# RARRES1, Retinoic acid receptor responder protein 1, Homo sapiens [P49788]

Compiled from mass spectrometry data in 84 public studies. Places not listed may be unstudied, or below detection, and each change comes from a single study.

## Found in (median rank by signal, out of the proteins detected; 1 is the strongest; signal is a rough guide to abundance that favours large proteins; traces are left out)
* organotypic epidermis: rank 230 of 6700 (1 study)
* tear fluid and conjunctival cells: rank 130 of 1100 (1 study)
* tear fluid: rank 190 of 2400 (7 studies, 150 to 1400)
* HCC1937 cells: rank 690 of 4100 (1 study)
* skin organoid epidermis: rank 930 of 7100 (1 study)
* uterine fluid: rank 630 of 2400 (1 study)
* nasal secretions: rank 480 of 1400 (1 study)
* olfactory mucosa: rank 820 of 3300 (1 study)
* sputum: rank 550 of 1400 (2 studies, 200 to 890)
* vitreous humor: rank 400 of 640 (1 study)
* aqueous humor: rank 490 of 940 (4 studies, 400 to 680)
* amniotic fluid: rank 780 of 1700 (2 studies, 460 to 1100)
* drain fluid: rank 740 of 1300 (1 study)
* seminal vesicle: rank 990 of 1800 (1 study)
* Capan-2 cells: rank 1400 of 3600 (2 studies, 1300 to 1500)
* ocular surface: rank 970 of 1600 (1 study)
* surgical drain fluid: rank 1100 of 1700 (1 study)
* sperm: rank 1700 of 4000 (3 studies, 1600 to 4200)
* colon goblet cells: rank 2200 of 6800 (1 study)
* honeycomb cyst airway: rank 1600 of 3500 (1 study)
* SW1463 cells: rank 2500 of 8600 (1 study)
* nasal epithelium ALI culture (Homo sapiens with Severe acute respiratory syndrome coronavirus 2): rank 1800 of 4300 (1 study)
* urine: rank 1300 of 2200 (5 studies, 520 to 1800)
* MDA-MB-468 cells: rank 2300 of 6700 (3 studies, 1700 to 3200)
* pancreatic cancer cell lines: rank 1700 of 3500 (1 study)
* cholangiocytes: rank 2500 of 7500 (1 study)
* Calu-3 cells (Homo sapiens with Severe acute respiratory syndrome coronavirus 2): rank 2600 of 7400 (3 studies, 2500 to 3600)
* bronchoalveolar lavage fluid: rank 1800 of 3300 (2 studies, 1200 to 2500)
* nasal epithelium ALI culture: rank 2100 of 4300 (1 study)
* luminal progenitor cells: rank 2500 of 5800 (1 study)
* nasal mucosa: rank 2200 of 4000 (1 study)
* lung: rank 2900 of 6700 (2 studies, 260 to 5600)
* KM12C cells: rank 3000 of 6800 (1 study)
* BT-20 cells: rank 2400 of 4000 (1 study)
* KM12SM cells: rank 3200 of 6700 (1 study)
* Calu-3 cells: rank 3400 of 7400 (2 studies, 2500 to 4400)
* choroid plexus organoids: rank 3400 of 6300 (1 study)
* patient-derived tumoroids: rank 3600 of 6600 (1 study)
* transplanted colon organoids: rank 3900 of 6700 (1 study)
* MIA PaCa-2 cells: rank 4400 of 8600 (1 study)
* placenta barrier model: rank 4200 of 7000 (1 study)
* cerebral organoids: rank 4200 of 6100 (1 study)
* colon organoids: rank 4800 of 7400 (1 study)
* BT-549 cells: rank 4900 of 7000 (1 study)
* HT-29 cells: rank 5800 of 9400 (2 studies, 5200 to 6500)

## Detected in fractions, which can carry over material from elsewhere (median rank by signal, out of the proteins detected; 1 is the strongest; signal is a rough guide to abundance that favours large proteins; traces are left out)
* Capan-2 cells, culture medium: rank 1 of 560 (1 study)
* nasal epithelial cells, mucus: rank 12 of 4000 (1 study)
* bronchial epithelial cells, mucus: rank 20 of 4000 (1 study)
* MDA-MB-468 cells, culture medium: rank 17 of 2400 (1 study)
* bronchial epithelial cells, apical secretome: rank 32 of 500 (1 study)
* colorectal cancer organoids, culture medium: rank 120 of 3700 (1 study)
* AsPC-1 cells, culture medium: rank 120 of 1300 (1 study)
* LoVo cells, culture medium: rank 180 of 2100 (1 study)
* urine, extracellular vesicles: rank 160 of 1700 (3 studies, 160 to 710)
* adipose-derived stem cells, culture medium: rank 200 of 700 (1 study)
* HT-29 cells, culture medium: rank 380 of 2200 (1 study)
* LoVo cells, extracellular vesicles: rank 360 of 2000 (1 study)
* MDA-MB-231 cells, culture medium: rank 800 of 2700 (1 study)

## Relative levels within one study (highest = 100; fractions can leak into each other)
* HCC70 cells 100, HCC1187 cells 56, HCC1954 cells 47, HCC1937 cells 47, down to LCC2 cells 19
* HCC1937 cells 100, MDA-MB-468 cells 47, BT-549 cells 18, MDA-MB-231 cells 17, down to HCC1599 cells 16
* HCC1937 cells 100, BT-20 cells 8, MDA-MB-415 cells 3
* NCI-H1437 cells culture medium 100, NCI-H1975 cells culture medium 1, NCI-H23 cells culture medium 1

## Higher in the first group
* gefitinib (48 h) vs untreated, both with control siRNA [human A431 epidermoid carcinoma cells]: 2.1-fold (n=3)
* goblet cells vs stem cells [goblet cells of human colon organoids grown in vitro vs stem cells of human colon organoids grown in vitro]: 2.1-fold (n=3)
* IL-1β priming vs unprimed [conditioned medium of placenta-derived mesenchymal stromal cells from human donors]: 2.5-fold (n=3)
* primary ciliary dyskinesia vs cystic fibrosis before therapy [sputum of adults and adolescents]: 3.3-fold (n=29)
* ELX/TEZ/IVA treatment vs baseline before treatment [sputum of people with cystic fibrosis]: 5-fold (n=23)

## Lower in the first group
* term vs second trimester gestation [extracellular vesicles isolated from human amniotic fluid]: 2.4-fold (n=6)
* CHIR99021 vs untreated [concentrated conditioned medium of human bone marrow-derived multipotent stromal cells cultured in serum-free medium]: 1.7-fold (n=4)
* CHIR99021 plus IFN-gamma vs untreated [concentrated conditioned medium of human bone marrow-derived multipotent stromal cells cultured in serum-free medium]: 1.8-fold (n=4)
* CHIR99021 plus IFN-gamma vs IFN-gamma alone [concentrated conditioned medium of human bone marrow-derived multipotent stromal cells cultured in serum-free medium]: 2.5-fold (n=4)
* SARS-CoV-2 infection (24 h) vs mock [human Calu-3 cells]: 1.8-fold (n=3)

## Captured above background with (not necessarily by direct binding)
* EYA4-APEX vs cytosolic APEX [APEX proximity-labelling streptavidin pull-downs from human HEK293 cells expressing mu-opioid receptor]: 5.5-fold (n=3)

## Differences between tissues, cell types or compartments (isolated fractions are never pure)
* P3 subpopulation vs unfractionated bulk sEVs [Homo sapiens cardiac progenitor cells extracellular vesicles]: 9.7-fold higher (n=4)
* P3 vs P2 subpopulation [small extracellular vesicles from human cardiac progenitor cell cultures, SEC-separated]: 7.2-fold higher (n=4)
* supermeres vs extracellular vesicle pellet, 2D culture [conditioned medium of human DiFi colorectal cancer cells]: quantified only in Supermere 2D (n=3)